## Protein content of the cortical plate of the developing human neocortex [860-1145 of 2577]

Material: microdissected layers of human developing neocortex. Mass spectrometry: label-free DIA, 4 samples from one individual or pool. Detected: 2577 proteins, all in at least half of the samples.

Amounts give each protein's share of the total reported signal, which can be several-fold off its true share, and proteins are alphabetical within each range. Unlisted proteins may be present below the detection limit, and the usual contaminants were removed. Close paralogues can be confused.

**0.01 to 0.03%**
AARS1 (Alanine--tRNA ligase, cytoplasmic) [P49588]; ABHD16A (Phosphatidylserine lipase ABHD16A) [O95870]; ADNP (Activity-dependent neuroprotector homeobox protein) [Q9H2P0]; AFDN (Afadin) [P55196]; AGO1 (Protein argonaute-1) [Q9UL18]; AHCYL1 (S-adenosylhomocysteine hydrolase-like protein 1) [O43865]; AHSA1 (Activator of 90 kDa heat shock protein ATPase homolog 1) [O95433]; AKR7A2 (Aflatoxin B1 aldehyde reductase member 2) [O43488]; ALDH6A1 (Methylmalonate-semialdehyde/malonate-semialdehyde dehydrogenase [acylating], mitochondrial) [Q02252]; ALDH9A1 (4-trimethylaminobutyraldehyde dehydrogenase) [P49189]; ANP32B (Acidic leucine-rich nuclear phosphoprotein 32 family member B) [Q92688]; AP1B1 (AP-1 complex subunit beta-1) [Q10567]; AP3B2 (AP-3 complex subunit beta-2) [Q13367]; AP3D1 (AP-3 complex subunit delta-1) [O14617]; AQR (RNA helicase aquarius) [O60306]; ARF5 (ADP-ribosylation factor 5) [P84085]; ARF6 (ADP-ribosylation factor 6) [P62330]; ARHGEF2 (Rho guanine nucleotide exchange factor 2) [Q92974]; ARID1A (AT-rich interactive domain-containing protein 1A) [O14497]; ARL8A (ADP-ribosylation factor-like protein 8A) [Q96BM9]; ARPC3 (Actin-related protein 2/3 complex subunit 3) [O15145].
ATAD3A (ATPase family AAA domain-containing protein 3A) [Q9NVI7]; ATP1A1 (Sodium/potassium-transporting ATPase subunit alpha-1) [P05023]; ATP5PB (ATP synthase peripheral stalk subunit b, mitochondrial) [P24539]; ATP5PD (ATP synthase peripheral stalk subunit d, mitochondrial) [O75947]; ATP6V1E1 (V-type proton ATPase subunit E 1) [P36543]; ATXN10 (Ataxin-10) [Q9UBB4]; BRD3 (Bromodomain-containing protein 3) [Q15059]; BSG (Basigin) [P35613]; BZW1 (eIF5-mimic protein 2) [Q7L1Q6]; BZW2 (eIF5-mimic protein 1) [Q9Y6E2]; CADPS (Calcium-dependent secretion activator 1) [Q9ULU8]; CALR (Calreticulin) [P27797]; CARM1 (Histone-arginine methyltransferase CARM1) [Q86X55]; CBR1 (Carbonyl reductase [NADPH] 1) [P16152]; CBX1 (Chromobox protein homolog 1) [P83916]; CCAR1 (Cell division cycle and apoptosis regulator protein 1) [Q8IX12]; CDC73 (Parafibromin) [Q6P1J9]; CGGBP1 (CGG triplet repeat-binding protein 1) [Q9UFW8]; CHMP1A (Charged multivesicular body protein 1a) [Q9HD42]; CISD2 (CDGSH iron-sulfur domain-containing protein 2) [Q8N5K1]; CLASP1 (CLIP-associating protein 1) [Q7Z460].
CLASP2 (CLIP-associating protein 2) [O75122]; CLIP2 (CAP-Gly domain-containing linker protein 2) [Q9UDT6]; CNOT1 (CCR4-NOT transcription complex subunit 1) [A5YKK6]; CNTN1 (Contactin-1) [Q12860]; COPS6 (COP9 signalosome complex subunit 6) [Q7L5N1]; CPNE1 (Copine-1) [Q99829]; CPSF1 (Cleavage and polyadenylation specificity factor subunit 1) [Q10570]; CSDE1 (Cold shock domain-containing protein E1) [O75534]; CSTB (Cystatin-B) [P04080]; CSTF2 (Cleavage stimulation factor subunit 2) [P33240]; CTNND1 (Catenin delta-1) [O60716]; CTNND2 (Catenin delta-2) [Q9UQB3]; CXADR (Coxsackievirus and adenovirus receptor) [P78310]; CZIB (CXXC motif containing zinc binding protein) [Q9NWV4]; DBR1 (Lariat debranching enzyme) [Q9UK59]; DCAF7 (DDB1- and CUL4-associated factor 7) [P61962]; DCAKD (Dephospho-CoA kinase domain-containing protein) [Q8WVC6]; DCXR (L-xylulose reductase) [Q7Z4W1]; DDAH1 (N(G),N(G)-dimethylarginine dimethylaminohydrolase 1) [O94760]; DDX19A (ATP-dependent RNA helicase DDX19A) [Q9NUU7]; DDX42 (ATP-dependent RNA helicase DDX42) [Q86XP3].
DECR1 (2,4-dienoyl-CoA reductase [(3E)-enoyl-CoA-producing], mitochondrial) [Q16698]; DIS3 (Exosome complex exonuclease RRP44) [Q9Y2L1]; DLAT (Dihydrolipoyllysine-residue acetyltransferase component of pyruvate dehydrogenase complex, mitochondrial) [P10515]; DRAP1 (Dr1-associated corepressor) [Q14919]; DTYMK (Thymidylate kinase) [P23919]; DYNLL1 (Dynein light chain 1, cytoplasmic) [P63167]; ECHS1 (Enoyl-CoA hydratase, mitochondrial) [P30084]; EHD1 (EH domain-containing protein 1) [Q9H4M9]; EIF3D (Eukaryotic translation initiation factor 3 subunit D) [O15371]; EIF3F (Eukaryotic translation initiation factor 3 subunit F) [O00303]; EIF3G (Eukaryotic translation initiation factor 3 subunit G) [O75821]; EIF4E (Eukaryotic translation initiation factor 4E) [P06730]; EIF5 (Eukaryotic translation initiation factor 5) [P55010]; ENAH (Protein enabled homolog) [Q8N8S7]; ERC1 (ELKS/Rab6-interacting/CAST family member 1) [Q8IUD2]; ERGIC1 (Endoplasmic reticulum-Golgi intermediate compartment protein 1) [Q969X5]; ERP44 (Endoplasmic reticulum resident protein 44) [Q9BS26]; ETFB (Electron transfer flavoprotein subunit beta) [P38117]; EXOSC2 (Exosome complex component RRP4) [Q13868]; FAF2 (FAS-associated factor 2) [Q96CS3]; FN3K (Fructosamine-3-kinase) [Q9H479].
FOXG1 (Forkhead box protein G1) [P55316]; FUS (RNA-binding protein FUS) [P35637]; FXR1 (RNA-binding protein FXR1) [P51114]; FYTTD1 (UAP56-interacting factor) [Q96QD9]; G6PD (Glucose-6-phosphate 1-dehydrogenase) [P11413]; GNAI3 (Guanine nucleotide-binding protein G(i) subunit alpha-3) [P08754]; GNPDA1 (Glucosamine-6-phosphate deaminase 1) [P46926]; GRHPR (Glyoxylate reductase/hydroxypyruvate reductase) [Q9UBQ7]; GRIK3 (Glutamate receptor ionotropic, kainate 3) [Q13003]; GSK3A (Glycogen synthase kinase-3 alpha) [P49840]; GSTM2 (Glutathione S-transferase Mu 2) [P28161]; GTF2F1 (General transcription factor IIF subunit 1) [P35269]; HACD3 (Very-long-chain (3R)-3-hydroxyacyl-CoA dehydratase 3) [Q9P035]; HADHB (Trifunctional enzyme subunit beta, mitochondrial) [P55084]; HARS2 (Histidine--tRNA ligase, mitochondrial) [P49590]; HMGA1 (High mobility group protein HMG-I/HMG-Y) [P17096]; HMGA2 (High mobility group protein HMGI-C) [P52926]; HNRNPLL (Heterogeneous nuclear ribonucleoprotein L-like) [Q8WVV9]; HSP90AA2P (Heat shock protein HSP 90-alpha A2) [Q14568]; HSP90AA5P (Putative heat shock protein HSP 90-alpha A5) [Q58FG0]; HSPH1 (Heat shock protein 105 kDa) [Q92598].
IDI1 (Isopentenyl-diphosphate Delta-isomerase 1) [Q13907]; INTS11 (Integrator complex subunit 11) [Q5TA45]; IPO5 (Importin-5) [O00410]; IST1 (IST1 homolog) [P53990]; JPT1 (Jupiter microtubule associated homolog 1) [Q9UK76]; KIF2A (Kinesin-like protein KIF2A) [O00139]; LARP1 (La-related protein 1) [Q6PKG0]; LARS1 (Leucine--tRNA ligase, cytoplasmic) [Q9P2J5]; LAS1L (Ribosomal biogenesis protein LAS1L) [Q9Y4W2]; LBR (Delta(14)-sterol reductase LBR) [Q14739]; LIG3 (DNA ligase 3) [P49916]; LLGL1 (Lethal(2) giant larvae protein homolog 1) [Q15334]; LONP1 (Lon protease homolog, mitochondrial) [P36776]; LSM14B (Protein LSM14 homolog B) [Q9BX40]; LSM2 (U6 snRNA-associated Sm-like protein LSm2) [Q9Y333]; MAP4 (Microtubule-associated protein 4) [P27816]; MAP4K4 (Mitogen-activated protein kinase kinase kinase kinase 4) [O95819]; MAPK3 (Mitogen-activated protein kinase 3) [P27361]; MAPRE3 (Microtubule-associated protein RP/EB family member 3) [Q9UPY8]; MARS1 (Methionine--tRNA ligase, cytoplasmic) [P56192]; MBD3 (Methyl-CpG-binding domain protein 3) [O95983].
MEX3A (RNA-binding protein MEX3A) [A1L020]; MLEC (Malectin) [Q14165]; MSH2 (DNA mismatch repair protein Msh2) [P43246]; MSH6 (DNA mismatch repair protein Msh6) [P52701]; MTCH2 (Mitochondrial carrier homolog 2) [Q9Y6C9]; MTCL3 (Microtubule cross-linking factor 3) [Q5TF21]; MTDH (Protein LYRIC) [Q86UE4]; MTREX (Exosome RNA helicase MTR4) [P42285]; MYH9 (Myosin-9) [P35579]; NAE1 (NEDD8-activating enzyme E1 regulatory subunit) [Q13564]; NANS (N-acetylneuraminate-9-phosphate synthase) [Q9NR45]; NAPA (Alpha-soluble NSF attachment protein) [P54920]; NARS1 (Asparagine--tRNA ligase, cytoplasmic) [O43776]; NCDN (Neurochondrin) [Q9UBB6]; NCKAP1 (Nck-associated protein 1) [Q9Y2A7]; NDUFS2 (NADH dehydrogenase [ubiquinone] iron-sulfur protein 2, mitochondrial) [O75306]; NDUFV1 (NADH dehydrogenase [ubiquinone] flavoprotein 1, mitochondrial) [P49821]; NDUFV2 (NADH dehydrogenase [ubiquinone] flavoprotein 2, mitochondrial) [P19404]; NIPSNAP2 (Protein NipSnap homolog 2) [O75323]; NME3 (Nucleoside diphosphate kinase 3) [Q13232]; NRF1 (Nuclear respiratory factor 1) [Q16656].
NUDT3 (Diphosphoinositol polyphosphate phosphohydrolase 1) [O95989]; NUP107 (Nuclear pore complex protein Nup107) [P57740]; NUP155 (Nuclear pore complex protein Nup155) [O75694]; NUP93 (Nuclear pore complex protein Nup93) [Q8N1F7]; OGDH (2-oxoglutarate dehydrogenase complex component E1) [Q02218]; OTUB1 (Ubiquitin thioesterase OTUB1) [Q96FW1]; PAICS (Bifunctional phosphoribosylaminoimidazole carboxylase/phosphoribosylaminoimidazole succinocarboxamide synthetase) [P22234]; PAK2 (Serine/threonine-protein kinase PAK 2) [Q13177]; PCF11 (Pre-mRNA cleavage complex 2 protein Pcf11) [O94913]; PCNP (PEST proteolytic signal-containing nuclear protein) [Q8WW12]; PCYOX1 (Prenylcysteine oxidase 1) [Q9UHG3]; PDCD6 (Programmed cell death protein 6) [O75340]; PDE4DIP (Myomegalin) [Q5VU43]; PDS5B (Sister chromatid cohesion protein PDS5 homolog B) [Q9NTI5]; PEA15 (Astrocytic phosphoprotein PEA-15) [Q15121]; PFDN2 (Prefoldin subunit 2) [Q9UHV9]; PFKM (ATP-dependent 6-phosphofructokinase, muscle type) [P08237]; PGAM2 (Phosphoglycerate mutase 2) [P15259]; PGAP1 (GPI inositol-deacylase) [Q75T13]; PGRMC1 (Membrane-associated progesterone receptor component 1) [O00264]; PGRMC2 (Membrane-associated progesterone receptor component 2) [O15173].
PIN1 (Peptidyl-prolyl cis-trans isomerase NIMA-interacting 1) [Q13526]; POLR2A (DNA-directed RNA polymerase II subunit RPB1) [P24928]; POLR2E (DNA-directed RNA polymerases I, II, and III subunit RPABC1) [P19388]; PPA2 (Inorganic pyrophosphatase 2, mitochondrial) [Q9H2U2]; PPIH (Peptidyl-prolyl cis-trans isomerase H) [O43447]; PPM1G (Protein phosphatase 1G) [O15355]; PPP1CC (Serine/threonine-protein phosphatase PP1-gamma catalytic subunit) [P36873]; PPP1R7 (Protein phosphatase 1 regulatory subunit 7) [Q15435]; PQBP1 (Polyglutamine-binding protein 1) [O60828]; PRKACB (cAMP-dependent protein kinase catalytic subunit beta) [P22694]; PRKCSH (Glucosidase 2 subunit beta) [P14314]; PRKRA (Interferon-inducible double-stranded RNA-dependent protein kinase activator A) [O75569]; PRPF3 (U4/U6 small nuclear ribonucleoprotein Prp3) [O43395]; PRPS1 (Ribose-phosphate pyrophosphokinase 1) [P60891]; PSMA2 (Proteasome subunit alpha type-2) [P25787]; PSMD7 (26S proteasome non-ATPase regulatory subunit 7) [P51665]; PTMA (Prothymosin alpha) [P06454]; PTPA (Serine/threonine-protein phosphatase 2A activator) [Q15257]; QARS1 (Glutamine--tRNA ligase) [P47897]; QKI (KH domain-containing RNA-binding protein QKI) [Q96PU8]; RAB10 (Ras-related protein Rab-10) [P61026].
RAC3 (Ras-related C3 botulinum toxin substrate 3) [P60763]; RANBP1 (Ran-specific GTPase-activating protein) [P43487]; RANBP3 (Ran-binding protein 3) [Q9H6Z4]; RBM12B (RNA-binding protein 12B) [Q8IXT5]; RBM17 (Splicing factor 45) [Q96I25]; RBM25 (RNA-binding protein 25) [P49756]; RBM4 (RNA-binding protein 4) [Q9BWF3]; RBM8A (RNA-binding protein 8A) [Q9Y5S9]; RBMXL1 (RNA binding motif protein, X-linked-like-1) [Q96E39]; RO60 (RNA-binding protein RO60) [P10155]; RPA1 (Replication protein A 70 kDa DNA-binding subunit) [P27694]; RPL30 (Large ribosomal subunit protein eL30) [P62888]; RPL35A (Large ribosomal subunit protein eL33) [P18077]; RPS17 (Small ribosomal subunit protein eS17) [P08708]; RPS21 (Small ribosomal subunit protein eS21) [P63220]; RPS29 (Small ribosomal subunit protein uS14) [P62273]; RSL1D1 (Ribosomal L1 domain-containing protein 1) [O76021]; RTN3 (Reticulon-3) [O95197]; RTRAF (RNA transcription, translation and transport factor protein) [Q9Y224]; SAFB2 (Scaffold attachment factor B2) [Q14151]; SART1 (U4/U6.U5 tri-snRNP-associated protein 1) [O43290].
SBDS (Ribosome maturation protein SBDS) [Q9Y3A5]; SCCPDH (Saccharopine dehydrogenase-like oxidoreductase) [Q8NBX0]; SDHA (Succinate dehydrogenase [ubiquinone] flavoprotein subunit, mitochondrial) [P31040]; SEC22B (Vesicle-trafficking protein SEC22b) [O75396]; SEC23A (Protein transport protein Sec23A) [Q15436]; SEC24C (Protein transport protein Sec24C) [P53992]; SEC61A1 (Protein transport protein Sec61 subunit alpha isoform 1) [P61619]; SEC61B (Protein transport protein Sec61 subunit beta) [P60468]; SEPHS1 (Selenide, water dikinase 1) [P49903]; SEPTIN2 (Septin-2) [Q15019]; SEPTIN9 (Septin-9) [Q9UHD8]; SESTD1 (SEC14 domain and spectrin repeat-containing protein 1) [Q86VW0]; SIGMAR1 (Sigma non-opioid intracellular receptor 1) [Q99720]; SLC25A12 (Electrogenic aspartate/glutamate antiporter SLC25A12, mitochondrial) [O75746]; SLC25A6 (ADP/ATP translocase 3) [P12236]; SLTM (SAFB-like transcription modulator) [Q9NWH9]; SMARCA2 (SWI/SNF-related matrix-associated actin-dependent regulator of chromatin subfamily A member 2) [P51531]; SMARCA4 (SWI/SNF-related matrix-associated actin-dependent regulator of chromatin subfamily A member 4) [P51532]; SMARCB1 (SWI/SNF-related matrix-associated actin-dependent regulator of chromatin subfamily B member 1) [Q12824]; SMARCD1 (SWI/SNF-related matrix-associated actin-dependent regulator of chromatin subfamily D member 1) [Q96GM5]; SMCHD1 (Structural maintenance of chromosomes flexible hinge domain-containing protein 1) [A6NHR9].
SNX12 (Sorting nexin-12) [Q9UMY4]; SNX3 (Sorting nexin-3) [O60493]; SORD (Sorbitol dehydrogenase) [Q00796]; SRM (Spermidine synthase) [P19623]; SRP68 (Signal recognition particle subunit SRP68) [Q9UHB9]; SRSF11 (Serine/arginine-rich splicing factor 11) [Q05519]; SRSF12 (Serine/arginine-rich splicing factor 12) [Q8WXF0]; SRSF4 (Serine/arginine-rich splicing factor 4) [Q08170]; SRSF5 (Serine/arginine-rich splicing factor 5) [Q13243]; SSBP2 (Single-stranded DNA-binding protein 2) [P81877]; SSBP4 (Single-stranded DNA-binding protein 4) [Q9BWG4]; STRAP (Serine-threonine kinase receptor-associated protein) [Q9Y3F4]; STT3A (Dolichyl-diphosphooligosaccharide--protein glycosyltransferase subunit STT3A) [P46977]; SUCLA2 (Succinate--CoA ligase [ADP-forming] subunit beta, mitochondrial) [Q9P2R7]; SUN2 (SUN domain-containing protein 2) [Q9UH99]; SUPT5H (Transcription elongation factor SPT5) [O00267]; SUPT6H (Transcription elongation factor SPT6) [Q7KZ85]; TFG (Protein TFG) [Q92734]; TIA1 (Cytotoxic granule associated RNA binding protein TIA1) [P31483]; TIAL1 (Nucleolysin TIAR) [Q01085]; TIPRL (TIP41-like protein) [O75663].
TMED10 (Transmembrane emp24 domain-containing protein 10) [P49755]; TMED7 (Transmembrane emp24 domain-containing protein 7) [Q9Y3B3]; TRIO (Triple functional domain protein) [O75962]; TRIR (Telomerase RNA component interacting RNase) [Q9BQ61]; TSN (Translin) [Q15631]; TTLL12 (Tubulin--tyrosine ligase-like protein 12) [Q14166]; TXNRD1 (Thioredoxin reductase 1, cytoplasmic) [Q16881]; UBA3 (NEDD8-activating enzyme E1 catalytic subunit) [Q8TBC4]; UBA6 (Ubiquitin-like modifier-activating enzyme 6) [A0AVT1]; UBAP2L (Ubiquitin-associated protein 2-like) [Q14157]; UBE3A (Ubiquitin-protein ligase E3A) [Q05086]; UBLCP1 (Ubiquitin-like domain-containing CTD phosphatase 1) [Q8WVY7]; UBQLN1 (Ubiquilin-1) [Q9UMX0]; UBQLN2 (Ubiquilin-2) [Q9UHD9]; UBXN1 (UBX domain-containing protein 1) [Q04323]; UBXN7 (UBX domain-containing protein 7) [O94888]; UQCRQ (Cytochrome b-c1 complex subunit 8) [O14949]; USO1 (General vesicular transport factor p115) [O60763]; USP10 (Ubiquitin carboxyl-terminal hydrolase 10) [Q14694]; USP14 (Ubiquitin carboxyl-terminal hydrolase 14) [P54578]; USP39 (Ubiquitin carboxyl-terminal hydrolase 39) [Q53GS9].
VAPB (Vesicle-associated membrane protein-associated protein B/C) [O95292]; VDAC3 (Non-selective voltage-gated ion channel VDAC3) [Q9Y277]; VPS26B (Vacuolar protein sorting-associated protein 26B) [Q4G0F5]; WASF1 (Actin-binding protein WASF1) [Q92558]; WBP11 (WW domain-binding protein 11) [Q9Y2W2]; WDR77 (Methylosome protein WDR77) [Q9BQA1]; XPO7 (Exportin-7) [Q9UIA9]; XPR1 (Solute carrier family 53 member 1) [Q9UBH6]; YKT6 (Synaptobrevin homolog YKT6) [O15498]; YTHDC1 (YTH domain-containing protein 1) [Q96MU7]; ZBTB42 (Zinc finger and BTB domain-containing protein 42) [B2RXF5]; ZNF326 (DBIRD complex subunit ZNF326) [Q5BKZ1]; ZNF638 (Zinc finger protein 638) [Q14966].